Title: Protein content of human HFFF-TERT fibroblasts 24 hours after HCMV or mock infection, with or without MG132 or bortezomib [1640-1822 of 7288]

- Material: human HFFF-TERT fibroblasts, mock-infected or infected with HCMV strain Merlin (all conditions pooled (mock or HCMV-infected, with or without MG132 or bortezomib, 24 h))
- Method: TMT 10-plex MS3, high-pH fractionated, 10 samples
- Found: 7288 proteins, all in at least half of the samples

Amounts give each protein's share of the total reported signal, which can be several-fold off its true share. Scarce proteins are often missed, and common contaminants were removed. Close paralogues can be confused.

gene	accession	name	share (ppm)
NOP14	P78316	Nucleolar protein 14	150
TP53I3	Q53FA7	Quinone oxidoreductase PIG3	150
BROX	Q5VW32	BRO1 domain-containing protein BROX	150
DKC1	O60832	H/ACA ribonucleoprotein complex subunit DKC1	150
DNAJC9	Q8WXX5	DnaJ homolog subfamily C member 9	150
PFAS	O15067	Phosphoribosylformylglycinamidine synthase	150
NEK7	Q8TDX7	Serine/threonine-protein kinase Nek7	150
GIGYF2	Q6Y7W6	GRB10-interacting GYF protein 2	150
EIF2B3	Q9NR50	Translation initiation factor eIF2B subunit gamma	150
EGFR	P00533	Epidermal growth factor receptor	150
TBCD	Q9BTW9	Tubulin-specific chaperone D	150
GLB1	P16278	Beta-galactosidase	150
SYNJ2	O15056	Synaptojanin-2	150
DRAP1	Q14919	Dr1-associated corepressor	150
RAB13	P51153	Ras-related protein Rab-13	150
MICU1	Q9BPX6	Calcium uptake protein 1, mitochondrial	150
VPS35L	Q7Z3J2	VPS35 endosomal protein-sorting factor-like	150
TSG101	Q99816	Tumor susceptibility gene 101 protein	150
PCYOX1	Q9UHG3	Prenylcysteine oxidase 1	150
NAT10	Q9H0A0	RNA cytidine acetyltransferase	150
ABCF3	Q9NUQ8	ATP-binding cassette sub-family F member 3	150
SNAP29	O95721	Synaptosomal-associated protein 29	150
TBCB	Q99426	Tubulin-folding cofactor B	150
CTR9	Q6PD62	RNA polymerase-associated protein CTR9 homolog	150
RRP12	Q5JTH9	RRP12-like protein	150
USP11	P51784	Ubiquitin carboxyl-terminal hydrolase 11	150
STAM	Q92783	Signal transducing adapter molecule 1	150
PNPLA6	Q8IY17	Patatin-like phospholipase domain-containing protein 6	150
HMGN3	Q15651	High mobility group nucleosome-binding domain-containing protein 3	150
XPO5	Q9HAV4	Exportin-5	150
MOV10	Q9HCE1	Helicase MOV-10	150
SEPTIN4	O43236	Septin-4	150
RAP1GDS1	P52306	Rap1 GTPase-GDP dissociation stimulator 1	150
PBDC1	Q9BVG4	Protein PBDC1	150
CHTOP	Q9Y3Y2	Chromatin target of PRMT1 protein	150
CSNK2B	P67870	Casein kinase II subunit beta	150
WASHC4	Q2M389	WASH complex subunit 4	150
FGD4	Q96M96	FYVE, RhoGEF and PH domain-containing protein 4	150
MESD	Q14696	LRP chaperone MESD	150
YME1L1	Q96TA2	ATP-dependent zinc metalloprotease YME1L1	150
HMGA1	P17096	High mobility group protein HMG-I/HMG-Y	150
ASAH1	Q13510	Acid ceramidase	150
GRIPAP1	Q4V328	GRIP1-associated protein 1	150
TUT7	Q5VYS8	Terminal uridylyltransferase 7	140
PUS7	Q96PZ0	Pseudouridylate synthase 7 homolog	140
TAOK1	Q7L7X3	Serine/threonine-protein kinase TAO1	140
FARSA	Q9Y285	Phenylalanine--tRNA ligase alpha subunit	140
CHERP	Q8IWX8	Calcium homeostasis endoplasmic reticulum protein	140
PUM1	Q14671	Pumilio homolog 1	140
ARPC1A	Q92747	Actin-related protein 2/3 complex subunit 1A	140
SORD	Q00796	Sorbitol dehydrogenase	140
VTA1	Q9NP79	Vacuolar protein sorting-associated protein VTA1 homolog	140
DNAJB12	Q9NXW2	DnaJ homolog subfamily B member 12	140
GTF2F2	P13984	General transcription factor IIF subunit 2	140
RAD21	O60216	Double-strand-break repair protein rad21 homolog	140
NCAPD2	Q15021	Condensin complex subunit 1	140
ATP13A1	Q9HD20	Endoplasmic reticulum transmembrane helix translocase	140
TSNAX	Q99598	Translin-associated protein X	140
ARHGEF10	O15013	Rho guanine nucleotide exchange factor 10	140
POLDIP3	Q9BY77	Polymerase delta-interacting protein 3	140
SNX12	Q9UMY4	Sorting nexin-12	140
PTK2	Q05397	Focal adhesion kinase 1	140
COPG2	Q9UBF2	Coatomer subunit gamma-2	140
DLAT	P10515	Dihydrolipoyllysine-residue acetyltransferase component of pyruvate dehydrogenase complex, mitochondrial	140
FEN1	P39748	Flap endonuclease 1	140
ALDOC	P09972	Fructose-bisphosphate aldolase C	140
VPS16	Q9H269	Vacuolar protein sorting-associated protein 16 homolog	140
PGP	A6NDG6	Glycerol-3-phosphate phosphatase	140
EXOC6B	Q9Y2D4	Exocyst complex component 6B	140
RPL35	P42766	Large ribosomal subunit protein uL29	140
ASMTL	O95671	Probable bifunctional dTTP/UTP pyrophosphatase/methyltransferase protein	140
OTUB1	Q96FW1	Ubiquitin thioesterase OTUB1	140
UFD1	Q92890	Ubiquitin recognition factor in ER-associated degradation protein 1	140
TCEAL3	Q969E4	Transcription elongation factor A protein-like 3	140
NCBP2	P52298	Nuclear cap-binding protein subunit 2	140
PBXIP1	Q96AQ6	Pre-B-cell leukemia transcription factor-interacting protein 1	140
FAU	P62861	Ubiquitin-like FUBI-ribosomal protein eS30 fusion protein	140
PCYT2	Q99447	Ethanolamine-phosphate cytidylyltransferase	140
PPP4R1	Q8TF05	Serine/threonine-protein phosphatase 4 regulatory subunit 1	140
RAD23B	P54727	UV excision repair protein RAD23 homolog B	140
DOCK1	Q14185	Dedicator of cytokinesis protein 1	140
MX1	P20591	Interferon-induced GTP-binding protein Mx1	140
EFHD2	Q96C19	EF-hand domain-containing protein D2	140
CD2AP	Q9Y5K6	CD2-associated protein	140
ITPR2	Q14571	Inositol 1,4,5-trisphosphate-gated calcium channel ITPR2	140
APMAP	Q9HDC9	Adipocyte plasma membrane-associated protein	140
ITSN2	Q9NZM3	Intersectin-2	140
CHAMP1	Q96JM3	Chromosome alignment-maintaining phosphoprotein 1	140
COG2	Q14746	Conserved oligomeric Golgi complex subunit 2	140
PACS1	Q6VY07	Phosphofurin acidic cluster sorting protein 1	140
SCAF4	O95104	SR-related and CTD-associated factor 4	140
PRPF31	Q8WWY3	U4/U6 small nuclear ribonucleoprotein Prp31	140
SNX5	Q9Y5X3	Sorting nexin-5	140
APEH	P13798	Acylamino-acid-releasing enzyme	140
DTX3L	Q8TDB6	E3 ubiquitin-protein ligase DTX3L	140
CLASP2	O75122	CLIP-associating protein 2	140
GET3	O43681	ATPase GET3	140
RANBP3	Q9H6Z4	Ran-binding protein 3	140
HPRT1	P00492	Hypoxanthine-guanine phosphoribosyltransferase	140
GRPEL1	Q9HAV7	GrpE protein homolog 1, mitochondrial	140
YTHDF3	Q7Z739	YTH domain-containing family protein 3	140
SNRPA	P09012	U1 small nuclear ribonucleoprotein A	140
FKBP7	Q9Y680	Peptidyl-prolyl cis-trans isomerase FKBP7	140
EDF1	O60869	Endothelial differentiation-related factor 1	140
PPP1R7	Q15435	Protein phosphatase 1 regulatory subunit 7	140
PSMD7	P51665	26S proteasome non-ATPase regulatory subunit 7	140
NCAPG	Q9BPX3	Condensin complex subunit 3	140
OSBPL3	Q9H4L5	Oxysterol-binding protein-related protein 3	140
PARN	O95453	Poly(A)-specific ribonuclease PARN	140
TUBGCP3	Q96CW5	Gamma-tubulin complex component 3	140
ZC3H4	Q9UPT8	Zinc finger CCCH domain-containing protein 4	140
LRRFIP2	Q9Y608	Leucine-rich repeat flightless-interacting protein 2	140
AHCYL2	Q96HN2	Adenosylhomocysteinase 3	140
SH3PXD2A	Q5TCZ1	SH3 and PX domain-containing protein 2A	140
PRRC2B	Q5JSZ5	Protein PRRC2B	140
TGOLN2	O43493	Trans-Golgi network integral membrane protein 2	140
APP	P05067	Amyloid-beta precursor protein	140
BPNT1	O95861	3'(2'),5'-bisphosphate nucleotidase 1	140
SGTA	O43765	Small glutamine-rich tetratricopeptide repeat-containing protein alpha	140
EML4	Q9HC35	Echinoderm microtubule-associated protein-like 4	140
UBA5	Q9GZZ9	Ubiquitin-like modifier-activating enzyme 5	140
RBM19	Q9Y4C8	Probable RNA-binding protein 19	140
CPSF7	Q8N684	Cleavage and polyadenylation specificity factor subunit 7	140
PGM2	Q96G03	Phosphopentomutase	140
CDC73	Q6P1J9	Parafibromin	140
DPCD	Q9BVM2	Protein DPCD	140
STAG2	Q8N3U4	Cohesin subunit SA-2	140
DIS3	Q9Y2L1	Exosome complex exonuclease RRP44	140
RPS25	P62851	Small ribosomal subunit protein eS25	140
LIG3	P49916	DNA ligase 3	140
PARVA	Q9NVD7	Alpha-parvin	140
LUM	P51884	Lumican	140
UTP11	Q9Y3A2	Probable U3 small nucleolar RNA-associated protein 11	140
NCAPH	Q15003	Condensin complex subunit 2	140
PIK3C2A	O00443	Phosphatidylinositol 4-phosphate 3-kinase C2 domain-containing subunit alpha	140
SH3KBP1	Q96B97	SH3 domain-containing kinase-binding protein 1	140
TSR1	Q2NL82	Pre-rRNA-processing protein TSR1 homolog	140
RHOB	P62745	Rho-related GTP-binding protein RhoB	140
GLT8D1	Q68CQ7	Glycosyltransferase 8 domain-containing protein 1	140
AFDN	P55196	Afadin	140
WASHC2C	Q9Y4E1	WASH complex subunit 2C	140
PPAN	Q9NQ55	Suppressor of SWI4 1 homolog	140
CLTB	P09497	Clathrin light chain B	130
VPS33A	Q96AX1	Vacuolar protein sorting-associated protein 33A	130
NUDT5	Q9UKK9	ADP-sugar pyrophosphatase	130
USP24	Q9UPU5	Ubiquitin carboxyl-terminal hydrolase 24	130
NAE1	Q13564	NEDD8-activating enzyme E1 regulatory subunit	130
PNPT1	Q8TCS8	Polyribonucleotide nucleotidyltransferase 1, mitochondrial	130
UBE3A	Q05086	Ubiquitin-protein ligase E3A	130
OGFR	Q9NZT2	Opioid growth factor receptor	130
MTRES1	Q9P0P8	Mitochondrial transcription rescue factor 1	130
NHLRC2	Q8NBF2	NHL repeat-containing protein 2	130
GMPR2	Q9P2T1	GMP reductase 2	130
ARMCX3	Q9UH62	Armadillo repeat-containing X-linked protein 3	130
GRB2	P62993	Growth factor receptor-bound protein 2	130
ZFYVE16	Q7Z3T8	Zinc finger FYVE domain-containing protein 16	130
DYNLL1	P63167	Dynein light chain 1, cytoplasmic	130
TBC1D5	Q92609	TBC1 domain family member 5	130
LAMP1	P11279	Lysosome-associated membrane glycoprotein 1	130
ALYREF	Q86V81	THO complex subunit 4	130
TRIM32	Q13049	E3 ubiquitin-protein ligase TRIM32	130
REXO2	Q9Y3B8	Oligoribonuclease, mitochondrial	130
OXSR1	O95747	Serine/threonine-protein kinase OSR1	130
HINT1	P49773	Adenosine 5'-monophosphoramidase HINT1	130
MON2	Q7Z3U7	Protein MON2 homolog	130
PDLIM4	P50479	PDZ and LIM domain protein 4	130
MTOR	P42345	Serine/threonine-protein kinase mTOR	130
DYNLRB1	Q9NP97	Dynein light chain roadblock-type 1	130
COG5	Q9UP83	Conserved oligomeric Golgi complex subunit 5	130
OSBPL1A	Q9BXW6	Oxysterol-binding protein-related protein 1	130
BTF3L4	Q96K17	Transcription factor BTF3 homolog 4	130
DAP3	P51398	Small ribosomal subunit protein mS29	130
STUB1	Q9UNE7	E3 ubiquitin-protein ligase CHIP	130
KDM2A	Q9Y2K7	Lysine-specific demethylase 2A	130
PRMT5	O14744	Protein arginine N-methyltransferase 5	130
WTAP	Q15007	Pre-mRNA-splicing regulator WTAP	130
MASP1	P48740	Mannan-binding lectin serine protease 1	130
GTF2F1	P35269	General transcription factor IIF subunit 1	130
DNAJB11	Q9UBS4	DnaJ homolog subfamily B member 11	130
COASY	Q13057	Bifunctional coenzyme A synthase	130
ZNF330	Q9Y3S2	Zinc finger protein 330	130
L1CAM	P32004	Neural cell adhesion molecule L1	130
VPS11	Q9H270	Vacuolar protein sorting-associated protein 11 homolog	130